Title: Proteome of wild-type human U2OS osteosarcoma whole-cell lysate (1 to 349 of 2097)

Wild-type U2OS cells, a human osteosarcoma line, were grown for 72 hours and lysed whole for label-free proteomics. They are the parental cells of an ATM knockout comparison. ATM is the checkpoint kinase that signals DNA double-strand breaks.

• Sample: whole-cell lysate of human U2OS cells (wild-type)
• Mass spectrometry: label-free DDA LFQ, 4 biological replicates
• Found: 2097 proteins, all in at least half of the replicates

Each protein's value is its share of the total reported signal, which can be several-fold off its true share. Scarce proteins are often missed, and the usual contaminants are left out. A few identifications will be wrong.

ACTG1 (Actin, cytoplasmic 2): 6.9%; H4C1 (Histone H4): 5.3%; VIM (Vimentin): 4.9%; H2AC18/H2AC20 (Histone H2A type 2-A): 4.2%; H3C15 (Histone H3.2): 2.7%; H2BC9/H2BC18 (Histone H2B type 1-H): 2.4%; H1-2 (Histone H1.2): 1.8%; HSPD1 (60 kDa heat shock protein, mitochondrial): 1.8%; ANXA2/ANXA2P2 (Annexin A2): 1.7%; PLEC (Plectin): 1.5%; AHNAK (Neuroblast differentiation-associated protein AHNAK): 1.5%; HSPA5 (Endoplasmic reticulum chaperone BiP): 0.9%; HNRNPA2B1 (Heterogeneous nuclear ribonucleoproteins A2/B1): 0.88%; NPM1 (Nucleophosmin): 0.86%; GAPDH (Glyceraldehyde-3-phosphate dehydrogenase): 0.85%; LGALS1 (Galectin-1): 0.81%; KRT8 (Keratin, type II cytoskeletal 8): 0.77%; HNRNPA1/HNRNPA1L2 (Heterogeneous nuclear ribonucleoprotein A1): 0.77%.
HNRNPU (Heterogeneous nuclear ribonucleoprotein U): 0.76%; PDIA3 (Protein disulfide-isomerase A3): 0.75%; P4HB (Protein disulfide-isomerase): 0.67%; LMNA (Prelamin-A/C): 0.65%; FLNA (Filamin-A): 0.61%; LMNB1 (Lamin-B1): 0.6%; ATP5F1B (ATP synthase F(1) complex subunit beta, mitochondrial): 0.57%; HSP90B1 (Endoplasmin): 0.56%; EEF1A1/EEF1A1P5 (Elongation factor 1-alpha 1): 0.55%; HSP90AB1 (Heat shock protein HSP 90-beta): 0.51%; HSPA9 (Stress-70 protein, mitochondrial): 0.5%; DHRS2 (Dehydrogenase/reductase SDR family member 2, mitochondrial): 0.49%; HSPA8 (Heat shock cognate 71 kDa protein): 0.49%; ATP5F1A (ATP synthase F(1) complex subunit alpha, mitochondrial): 0.48%; TUBB4B (Tubulin beta-4B chain): 0.48%; TUBA1B (Tubulin alpha-1B chain): 0.46%; SLC25A5 (ADP/ATP translocase 2): 0.44%; CALR (Calreticulin): 0.44%.
MDH2 (Malate dehydrogenase, mitochondrial): 0.43%; HNRNPL (Heterogeneous nuclear ribonucleoprotein L): 0.42%; HSPE1 (10 kDa heat shock protein, mitochondrial): 0.4%; KRT18 (Keratin, type I cytoskeletal 18): 0.39%; ACTN4 (Alpha-actinin-4): 0.38%; HNRNPK (Heterogeneous nuclear ribonucleoprotein K): 0.37%; VDAC1 (Non-selective voltage-gated ion channel VDAC1): 0.37%; H2AZ2/H2AZ1 (Histone H2A.V): 0.34%; HNRNPC (Heterogeneous nuclear ribonucleoproteins C1/C2): 0.33%; SERPINH1 (Serpin H1): 0.33%; TPM1 (Tropomyosin alpha-1 chain): 0.33%; PPIB (Peptidyl-prolyl cis-trans isomerase B): 0.32%; HNRNPM (Heterogeneous nuclear ribonucleoprotein M): 0.32%; HNRNPA3 (Heterogeneous nuclear ribonucleoprotein A3): 0.31%; NCL (Nucleolin): 0.31%; SFPQ (Splicing factor, proline- and glutamine-rich): 0.31%; NES (Nestin): 0.3%; TUFM (Elongation factor Tu, mitochondrial): 0.3%.
VDAC2 (Non-selective voltage-gated ion channel VDAC2): 0.28%; DHX9 (ATP-dependent RNA helicase A): 0.28%; PDIA6 (Protein disulfide-isomerase A6): 0.28%; LRPPRC (Leucine-rich PPR motif-containing protein, mitochondrial): 0.27%; ACTN1 (Alpha-actinin-1): 0.27%; PHB2 (Prohibitin-2): 0.27%; SPTBN1 (Spectrin beta chain, non-erythrocytic 1): 0.27%; DDX5 (Probable ATP-dependent RNA helicase DDX5): 0.26%; PKM (Pyruvate kinase PKM): 0.26%; MATR3 (Matrin-3): 0.25%; PHB1 (Prohibitin 1): 0.25%; ACTC1/ACTA1/ACTG2/… (Actin, alpha cardiac muscle 1): 0.25%; ENO1 (Alpha-enolase): 0.25%; GANAB (Neutral alpha-glucosidase AB): 0.24%; SPTAN1 (Spectrin alpha chain, non-erythrocytic 1): 0.24%; CLTC (Clathrin heavy chain 1): 0.24%; ILF3 (Interleukin enhancer-binding factor 3): 0.23%; FLNC (Filamin-C): 0.23%.
MYH9 (Myosin-9): 0.23%; NONO (Non-POU domain-containing octamer-binding protein): 0.23%; GOT2 (Aspartate aminotransferase, mitochondrial): 0.23%; HNRNPH1 (Heterogeneous nuclear ribonucleoprotein H): 0.22%; HNRNPD (Heterogeneous nuclear ribonucleoprotein D0): 0.22%; PRKDC (DNA-dependent protein kinase catalytic subunit): 0.21%; H1-1 (Histone H1.1): 0.21%; ATP1A1 (Sodium/potassium-transporting ATPase subunit alpha-1): 0.2%; CKAP4 (Cytoskeleton-associated protein 4): 0.2%; HNRNPR (Heterogeneous nuclear ribonucleoprotein R): 0.19%; TUBB (Tubulin beta chain): 0.19%; VCP (Transitional endoplasmic reticulum ATPase): 0.19%; KTN1 (Kinectin): 0.19%; SHMT2 (Serine hydroxymethyltransferase, mitochondrial): 0.19%; RBMX (RNA-binding motif protein, X chromosome): 0.18%; PTBP1 (Polypyrimidine tract-binding protein 1): 0.18%; HSPA1B/HSPA1A (Heat shock 70 kDa protein 1B): 0.18%; LRRC59 (Leucine-rich repeat-containing protein 59): 0.17%.
ITGB1 (Integrin beta-1): 0.17%; TFRC (Transferrin receptor protein 1): 0.17%; HADHA (Trifunctional enzyme subunit alpha, mitochondrial): 0.17%; NUMA1 (Nuclear mitotic apparatus protein 1): 0.17%; DDX21 (Nucleolar RNA helicase 2): 0.17%; LMNB2 (Lamin-B2): 0.17%; RPS27A/UBB/UBC (Ubiquitin-ribosomal protein eS31 fusion protein): 0.17%; FUS (RNA-binding protein FUS): 0.16%; SLC3A2 (Amino acid transporter heavy chain SLC3A2): 0.16%; PYCR1 (Pyrroline-5-carboxylate reductase 1, mitochondrial): 0.16%; H2BC17 (Histone H2B type 1-O): 0.16%; UQCRC1 (Cytochrome b-c1 complex subunit 1, mitochondrial): 0.16%; HSPB1 (Heat shock protein beta-1): 0.16%; RPN1 (Dolichyl-diphosphooligosaccharide--protein glycosyltransferase subunit 1): 0.15%; PPIA (Peptidyl-prolyl cis-trans isomerase A): 0.15%; CANX (Calnexin): 0.15%; CS (Citrate synthase, mitochondrial): 0.14%; H1-0 (Histone H1.0): 0.13%.
SRSF3 (Serine/arginine-rich splicing factor 3): 0.13%; DDX39B (Spliceosome RNA helicase DDX39B): 0.13%; RPL4 (Large ribosomal subunit protein uL4): 0.13%; FASN (Fatty acid synthase): 0.13%; SRSF1 (Serine/arginine-rich splicing factor 1): 0.13%; GLS (Glutaminase kidney isoform, mitochondrial): 0.12%; RRBP1 (Ribosome-binding protein 1): 0.12%; MACROH2A1 (Core histone macro-H2A.1): 0.12%; MSN (Moesin): 0.12%; CTNNA1 (Catenin alpha-1): 0.12%; HNRNPF (Heterogeneous nuclear ribonucleoprotein F): 0.12%; PRDX1 (Peroxiredoxin-1): 0.12%; UQCRC2 (Cytochrome b-c1 complex subunit 2, mitochondrial): 0.12%; RSL1D1 (Ribosomal L1 domain-containing protein 1): 0.12%; VAPA (Vesicle-associated membrane protein-associated protein A): 0.12%; HNRNPDL (Heterogeneous nuclear ribonucleoprotein D-like): 0.12%; NME2/NME2P1 (Nucleoside diphosphate kinase B): 0.11%; ALDH18A1 (Delta-1-pyrroline-5-carboxylate synthase): 0.11%.
PRPF19 (Pre-mRNA-processing factor 19): 0.11%; SLC25A3 (Solute carrier family 25 member 3): 0.11%; HADHB (Trifunctional enzyme subunit beta, mitochondrial): 0.11%; HYOU1 (Hypoxia up-regulated protein 1): 0.11%; ESYT1 (Extended synaptotagmin-1): 0.11%; ALYREF (THO complex subunit 4): 0.1%; TXNDC5 (Thioredoxin domain-containing protein 5): 0.1%; TPI1 (Triosephosphate isomerase): 0.1%; RPS4X (Small ribosomal subunit protein eS4, X isoform): 0.1%; PARP1 (Poly [ADP-ribose] polymerase 1): 0.1%; ACTB (Actin, cytoplasmic 1): 0.1%; ALDOA (Fructose-bisphosphate aldolase A): 0.1%; HNRNPH3 (Heterogeneous nuclear ribonucleoprotein H3): 0.1%; LDHA (L-lactate dehydrogenase A chain): 0.099%; RPS3A (Small ribosomal subunit protein eS1): 0.098%; ERP29 (Endoplasmic reticulum resident protein 29): 0.097%; HMGN2 (Non-histone chromosomal protein HMG-17): 0.096%; SFXN1 (Sideroflexin-1): 0.096%.
HSD17B10 (3-hydroxyacyl-CoA dehydrogenase type-2): 0.095%; PDIA4 (Protein disulfide-isomerase A4): 0.094%; NNT (NAD(P) transhydrogenase, mitochondrial): 0.094%; EIF4A1 (Eukaryotic initiation factor 4A-I): 0.094%; RBM14 (RNA-binding protein 14): 0.093%; NOP56 (Nucleolar protein 56): 0.092%; YBX1 (Y-box-binding protein 1): 0.092%; DBN1 (Drebrin): 0.092%; CTNNB1 (Catenin beta-1): 0.091%; MKI67 (Proliferation marker protein Ki-67): 0.091%; SNRNP200 (U5 small nuclear ribonucleoprotein 200 kDa helicase): 0.09%; CCT8 (T-complex protein 1 subunit theta): 0.09%; SF3B1 (Splicing factor 3B subunit 1): 0.089%; PRKCSH (Glucosidase 2 subunit beta): 0.089%; RPL7A (Large ribosomal subunit protein eL8): 0.089%; CCT2 (T-complex protein 1 subunit beta): 0.088%; HNRNPA0 (Heterogeneous nuclear ribonucleoprotein A0): 0.088%; EPB41L3 (Band 4.1-like protein 3): 0.087%.
S100A10 (Protein S100-A10): 0.087%; PRPF8 (Pre-mRNA-processing-splicing factor 8): 0.086%; VDAC3 (Non-selective voltage-gated ion channel VDAC3): 0.086%; CCT7 (T-complex protein 1 subunit eta): 0.085%; ILF2 (Interleukin enhancer-binding factor 2): 0.085%; RPL3 (Large ribosomal subunit protein uL3): 0.085%; SF3B2 (Splicing factor 3B subunit 2): 0.084%; FBL (rRNA 2'-O-methyltransferase fibrillarin): 0.084%; ATP5PO (ATP synthase peripheral stalk subunit OSCP, mitochondrial): 0.084%; HSD17B4 (Peroxisomal multifunctional enzyme type 2): 0.083%; RAB1A (Ras-related protein Rab-1A): 0.082%; EEF2 (Elongation factor 2): 0.082%; CCT5 (T-complex protein 1 subunit epsilon): 0.082%; YWHAZ (14-3-3 protein zeta/delta): 0.082%; TRAP1 (Heat shock protein 75 kDa, mitochondrial): 0.082%; FH (Fumarate hydratase, mitochondrial): 0.081%; LDHB (L-lactate dehydrogenase B chain): 0.08%; TCP1 (T-complex protein 1 subunit alpha): 0.08%.
FLNB (Filamin-B): 0.08%; SRSF7 (Serine/arginine-rich splicing factor 7): 0.079%; CCT3 (T-complex protein 1 subunit gamma): 0.079%; BCAP31 (B-cell receptor-associated protein 31): 0.078%; HK1 (Hexokinase-1): 0.078%; H2AC6/H2AC25/H2AC4 (Histone H2A type 1-C): 0.078%; IMMT (MICOS complex subunit MIC60): 0.078%; KPNB1 (Importin subunit beta-1): 0.077%; H2AC21 (Histone H2A type 2-B): 0.077%; GLUD1/GLUD2 (Glutamate dehydrogenase 1, mitochondrial): 0.077%; RPS8 (Small ribosomal subunit protein eS8): 0.076%; GNB2 (Guanine nucleotide-binding protein G(I)/G(S)/G(T) subunit beta-2): 0.075%; ALCAM (CD166 antigen): 0.075%; CHD4 (Chromodomain-helicase-DNA-binding protein 4): 0.075%; RPL10A (Large ribosomal subunit protein uL1): 0.075%; TOP2A (DNA topoisomerase 2-alpha): 0.074%; RALY (RNA-binding protein Raly): 0.074%; CFL1 (Cofilin-1): 0.074%.
MANF (Mesencephalic astrocyte-derived neurotrophic factor): 0.073%; COX4I1 (Cytochrome c oxidase subunit 4 isoform 1, mitochondrial): 0.073%; RPS13 (Small ribosomal subunit protein uS15): 0.073%; CYB5R3 (NADH-cytochrome b5 reductase 3): 0.072%; SNRPD2 (Small nuclear ribonucleoprotein Sm D2): 0.071%; OAT (Ornithine aminotransferase, mitochondrial): 0.071%; ACSL3 (Fatty acid CoA ligase Acsl3): 0.071%; XRCC5 (X-ray repair cross-complementing protein 5): 0.071%; ELAVL1 (ELAV-like protein 1): 0.07%; DLD (Dihydrolipoyl dehydrogenase, mitochondrial): 0.07%; RPL8 (Large ribosomal subunit protein uL2): 0.07%; RAC1 (Ras-related C3 botulinum toxin substrate 1): 0.069%; EFTUD2 (116 kDa U5 small nuclear ribonucleoprotein component): 0.069%; GNAI2 (Guanine nucleotide-binding protein G(i) subunit alpha-2): 0.069%; TOMM70 (Mitochondrial import receptor subunit TOM70): 0.068%; ACO2 (Aconitate hydratase, mitochondrial): 0.068%; RACK1 (Small ribosomal subunit protein RACK1): 0.068%; HSP90AA1 (Heat shock protein HSP 90-alpha): 0.068%.
CCT4 (T-complex protein 1 subunit delta): 0.068%; CCT6A (T-complex protein 1 subunit zeta): 0.067%; PCBP1 (Poly(rC)-binding protein 1): 0.067%; XRCC6 (X-ray repair cross-complementing protein 6): 0.067%; CBX3 (Chromobox protein homolog 3): 0.067%; PLOD1 (Procollagen-lysine,2-oxoglutarate 5-dioxygenase 1): 0.066%; H1-10 (Histone H1.10): 0.066%; RPN2 (Dolichyl-diphosphooligosaccharide--protein glycosyltransferase subunit 2): 0.066%; DDOST (Dolichyl-diphosphooligosaccharide--protein glycosyltransferase 48 kDa subunit): 0.066%; RCC1 (Regulator of chromosome condensation): 0.066%; RBBP4 (Histone-binding protein RBBP4): 0.066%; ATP2A2 (Sarcoplasmic/endoplasmic reticulum calcium ATPase 2): 0.066%; RPL13 (Large ribosomal subunit protein eL13): 0.065%; TMPO (Lamina-associated polypeptide 2, isoforms beta/gamma): 0.064%; RPL32 (Large ribosomal subunit protein eL32): 0.064%; PRDX3 (Thioredoxin-dependent peroxide reductase, mitochondrial): 0.064%; CAVIN1 (Caveolae-associated protein 1): 0.064%; EPB41L2 (Band 4.1-like protein 2): 0.063%.
RPS11 (Small ribosomal subunit protein uS17): 0.063%; RPL5 (Large ribosomal subunit protein uL18): 0.063%; GPC1 (Glypican-1): 0.063%; ITGA3 (Integrin alpha-3): 0.062%; RPS3 (Small ribosomal subunit protein uS3): 0.062%; TLN1 (Talin-1): 0.061%; ACAT1 (Acetyl-CoA acetyltransferase, mitochondrial): 0.061%; PABPC1/PABPC3 (Polyadenylate-binding protein 1): 0.061%; TPR (Nucleoprotein TPR): 0.059%; AK2 (Adenylate kinase 2, mitochondrial): 0.058%; MYO1C (Unconventional myosin-Ic): 0.058%; RTN4 (Reticulon-4): 0.057%; RPL12 (Large ribosomal subunit protein uL11): 0.057%; RAN (GTP-binding nuclear protein Ran): 0.056%; SLIRP (SRA stem-loop-interacting RNA-binding protein, mitochondrial): 0.056%; RPS2 (Small ribosomal subunit protein uS5): 0.056%; SNRPD3 (Small nuclear ribonucleoprotein Sm D3): 0.056%; SF3A1 (Splicing factor 3A subunit 1): 0.056%.
RPL15 (Large ribosomal subunit protein eL15): 0.056%; THRAP3 (Thyroid hormone receptor-associated protein 3): 0.056%; ATP5PB (ATP synthase peripheral stalk subunit b, mitochondrial): 0.055%; CTNND1 (Catenin delta-1): 0.055%; RPL23 (Large ribosomal subunit protein uL14): 0.055%; EEF1G (Elongation factor 1-gamma): 0.055%; RPS12 (Small ribosomal subunit protein eS12): 0.054%; RPS6 (Small ribosomal subunit protein eS6): 0.054%; P4HA2 (Prolyl 4-hydroxylase subunit alpha-2): 0.054%; ECHS1 (Enoyl-CoA hydratase, mitochondrial): 0.054%; EPRS1 (Bifunctional glutamate/proline--tRNA ligase): 0.054%; RPL7 (Large ribosomal subunit protein uL30): 0.054%; RPS16 (Small ribosomal subunit protein uS9): 0.054%; CSPG4 (Chondroitin sulfate proteoglycan 4): 0.053%; EEF1A2 (Elongation factor 1-alpha 2): 0.053%; RPL6 (Large ribosomal subunit protein eL6): 0.053%; RPL23A (Large ribosomal subunit protein uL23): 0.053%; SNRPN/SNRPB (Small nuclear ribonucleoprotein-associated protein N): 0.052%.
NOP58 (Nucleolar protein 58): 0.052%; SMARCA5 (SWI/SNF-related matrix-associated actin-dependent regulator of chromatin subfamily A member 5): 0.052%; RPS14 (Small ribosomal subunit protein uS11): 0.051%; RPL10 (Large ribosomal subunit protein uL16): 0.051%; SDHA (Succinate dehydrogenase [ubiquinone] flavoprotein subunit, mitochondrial): 0.051%; RPS5 (Small ribosomal subunit protein uS7): 0.051%; HNRNPAB (Heterogeneous nuclear ribonucleoprotein A/B): 0.051%; HNRNPUL1 (Heterogeneous nuclear ribonucleoprotein U-like protein 1): 0.05%; STOML2 (Stomatin-like protein 2, mitochondrial): 0.05%; APMAP (Adipocyte plasma membrane-associated protein): 0.05%; RPS18 (Small ribosomal subunit protein uS13): 0.05%; SNU13 (NHP2-like protein 1): 0.049%; RPS7 (Small ribosomal subunit protein eS7): 0.049%; ACADVL (Very long-chain specific acyl-CoA dehydrogenase, mitochondrial): 0.049%; RAB11B (Ras-related protein Rab-11B): 0.049%; MCAM (Cell surface glycoprotein MUC18): 0.049%; PDHB (Pyruvate dehydrogenase E1 component subunit beta, mitochondrial): 0.049%; RPL27 (Large ribosomal subunit protein eL27): 0.048%.
BCLAF1 (Bcl-2-associated transcription factor 1): 0.048%; EIF4A3 (Eukaryotic initiation factor 4A-III): 0.048%; RPL17 (Large ribosomal subunit protein uL22): 0.048%; KPNA2 (Importin subunit alpha-1): 0.048%; RCN1 (Reticulocalbin-1): 0.048%; BSG (Basigin): 0.048%; ACAA2 (3-ketoacyl-CoA thiolase, mitochondrial): 0.047%; PPP1CA (Serine/threonine-protein phosphatase PP1-alpha catalytic subunit): 0.047%; RPL18 (Large ribosomal subunit protein eL18): 0.047%; DDX17 (Probable ATP-dependent RNA helicase DDX17): 0.047%; EZR (Ezrin): 0.047%; RPSA (Small ribosomal subunit protein uS2): 0.046%; ETFA (Electron transfer flavoprotein subunit alpha, mitochondrial): 0.046%; EEF1D (Elongation factor 1-delta): 0.046%; NDUFS1 (NADH-ubiquinone oxidoreductase 75 kDa subunit, mitochondrial): 0.046%; TRA2B (Transformer-2 protein homolog beta): 0.046%; POR (NADPH--cytochrome P450 reductase): 0.046%; UGGT1 (UDP-glucose:glycoprotein glucosyltransferase 1): 0.045%.
G3BP1 (Ras GTPase-activating protein-binding protein 1): 0.045%; ANXA1 (Annexin A1): 0.045%; SNRPD1 (Small nuclear ribonucleoprotein Sm D1): 0.045%; RAB7A (Ras-related protein Rab-7a): 0.045%; NOP2 (28S rRNA (cytosine(4447)-C(5))-methyltransferase): 0.044%; TMX1 (Thioredoxin-related transmembrane protein 1): 0.044%; FDFT1 (Squalene synthase): 0.044%; SYNCRIP (Heterogeneous nuclear ribonucleoprotein Q): 0.044%; CYC1 (Cytochrome c1, heme protein, mitochondrial): 0.044%; SF3B3 (Splicing factor 3B subunit 3): 0.044%; ATP5F1C (ATP synthase F(1) complex subunit gamma, mitochondrial): 0.044%; KHSRP (Far upstream element-binding protein 2): 0.043%; ANXA6 (Annexin A6): 0.043%; RPLP0/RPLP0P6 (Large ribosomal subunit protein uL10): 0.042%; FADS2 (Acyl-CoA 6-desaturase): 0.042%; RPL18A (Large ribosomal subunit protein eL20): 0.042%; CDH2 (Cadherin-2): 0.042%; SAFB (Scaffold attachment factor B1): 0.042%.
TOMM40 (Mitochondrial import receptor subunit TOM40 homolog): 0.042%; CORO1C (Coronin-1C): 0.042%; ATP5PD (ATP synthase peripheral stalk subunit d, mitochondrial): 0.041%; SRSF9 (Serine/arginine-rich splicing factor 9): 0.041%; RPL14 (Large ribosomal subunit protein eL14): 0.041%; AP2A1 (AP-2 complex subunit alpha-1): 0.041%; RPS20 (Small ribosomal subunit protein uS10): 0.041%; AGPS (Alkyldihydroxyacetonephosphate synthase, peroxisomal): 0.041%; FDXR (NADPH:adrenodoxin oxidoreductase, mitochondrial): 0.041%; SARNP (SAP domain-containing ribonucleoprotein): 0.04%; COL1A1 (Collagen alpha-1(I) chain): 0.04%; SNRNP70 (U1 small nuclear ribonucleoprotein 70 kDa): 0.04%; FUBP1 (Far upstream element-binding protein 1): 0.04%; LMAN1 (Protein ERGIC-53): 0.04%; RPS15A (Small ribosomal subunit protein uS8): 0.04%; RPS19 (Small ribosomal subunit protein eS19): 0.04%; CDC5L (Cell division cycle 5-like protein): 0.039%; CYCS (Cytochrome c): 0.039%.
RPS17 (Small ribosomal subunit protein eS17): 0.039%; TMED10 (Transmembrane emp24 domain-containing protein 10): 0.039%; RPS9 (Small ribosomal subunit protein uS4): 0.039%; VAPB (Vesicle-associated membrane protein-associated protein B/C): 0.039%; SLC25A1 (Tricarboxylate transport protein, mitochondrial): 0.038%; DDX18 (ATP-dependent RNA helicase DDX18): 0.038%; SSBP1 (Single-stranded DNA-binding protein, mitochondrial): 0.038%.

Actin, histones, vimentin, annexin A2, plectin and AHNAK lead the list, a cytoskeleton-rich profile typical of mesenchymal cells. ER chaperones (BiP, PDIA3, P4HB, calreticulin, endoplasmin) and the collagen chaperone SERPINH1 rank high, in keeping with a secretory bone-derived line.